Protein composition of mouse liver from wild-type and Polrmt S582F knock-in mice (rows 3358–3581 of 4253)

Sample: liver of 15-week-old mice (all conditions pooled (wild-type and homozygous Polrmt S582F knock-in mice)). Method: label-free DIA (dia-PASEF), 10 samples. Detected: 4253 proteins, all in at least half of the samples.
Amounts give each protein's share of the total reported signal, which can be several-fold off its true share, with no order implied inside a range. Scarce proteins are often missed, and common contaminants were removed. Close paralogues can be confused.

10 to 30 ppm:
• Abca1
• Abcb6
• Abhd15
• Abhd16a
• Acbd6
• Actr1b
• Afg1l
• Afg2a
• Agrn
• Aif1
• Akap13
• Akt2
• Alg2
• Als2
• Ankrd17
• Ankrd28
• Apba3
• Apoc2
• Arfgef2
• Arsa
• Atpaf1
• Atxn10
• Atxn3
• B4galnt1
• Bag4
• Bcam
• Bcar3
• Bco2
• Bles03
• Bloc1s4
• Brd4
• C2
• C2cd2
• C7
• Casp9
• Cbx5
• Ccdc93
• Cdc73
• Cebpa
• Cert1
• Chtop
• Ckmt1
• Ckmt2
• Cmc2
• Cox7a2l
• Cpb2
• Cpsf1
• Cpsf4
• Crygn
• Crym
• Cstf1
• Ctbs
• Ctnnbl1
• Ctps2
• Ctr9
• Ctso
• Cux1
• Dad1
• Dffa
• Dhx36
• Dpf2
• Dtnb
• Efemp1
• Ehd4
• Eif2b2
• Emc4
• Eml3
• Enpp4
• Erbin
• Exoc7
• Exosc10
• Exosc2
• Exosc6
• F11
• Fam107b
• Fbxl15
• Foxred1
• Ftsj3
• G6pc1
• Gbf1
• Gbp6
• Golga1
• Golph3
• Gorasp1
• Gpcpd1
• Grk2
• Habp4
• Hgh1
• Hk1
• Igfbp2
• Igkv5-48
• Ipo5
• Iqsec1
• Irf2bpl
• Irgq
• Kptn
• Lamtor5
• Lancl2
• Llgl2
• Lrrfip2
• Mad1l1
• Magi3
• Magix
• Map3k7
• Mbd3
• Mcu
• Mea1
• Mfn2
• Mios
• Mob4
• Mrpl22
• Mrpl33
• Mrps10
• Myadm
• Myh1
• Myo1e
• Ncoa5
• Nectin1
• Nedd4l
• Nmd3
• Nop10
• Nosip
• Nsun4
• Nudcd1
• Nup133
• Nup37
• Osbpl9
• Otud4
• Pdf
• Pex7
• Pi4k2a
• Pip4k2a
• Plcb3
• Plod3
• Pofut1
• Polr1c
• Polr2b
• Polr2i
• Ppil2
• Ppil4
• Ppp1r12c
• Ppp1r14a
• Ppp3ca
• Ppp4r1
• Prkab1
• Prmt1
• Prmt5
• Prp4k
• Prpf38a
• Psme4
• Ptk2b
• Ptpn1
• Ptpn23
• Pus7
• Q3TQI7 (Splicing factor C9orf78 homolog)
• Q91Z58 (Uncharacterized protein C6orf132 homolog)
• Rab3gap1
• Rabgap1l
• Rala
• Reps2
• Retreg3
• Rgl3
• Rhod
• Rpa1
• Rps6ka3
• Rras
• Rras2
• Rrm1
• Rufy1
• Rxra
• Sap30bp
• Sar1a
• Sh2b1
• Sh3pxd2a
• Shroom1
• Slc29a1
• Slc67a1
• Spcs3
• Spg7
• Srrm1
• Stambp
• Stat2
• Stk38
• Stx8
• Sumf2
• Susd2
• Taf10
• Tagln
• Tap1
• Tbc1d9b
• Tcf25
• Tgfb1i1
• Thoc3
• Tmem11
• Tp53rkb
• Trappc11
• Trappc12
• Trim56
• Trip10
• Trmt5
• Trmu
• Tsnax
• Ttc32
• Tubgcp2
• Tut7
• Txndc15
• Txnrd3
• Ube2k
• Ube2o
• Ubfd1
• Uqcc2
• Uqcc3
• Vav2
• Vps51
• Wdr26
• Wdr44
• Wdr81
• Xrn1
• Yipf5
• Zbp1
• Zc3h18
• Zfand2b
• Zhx3
• Znfx1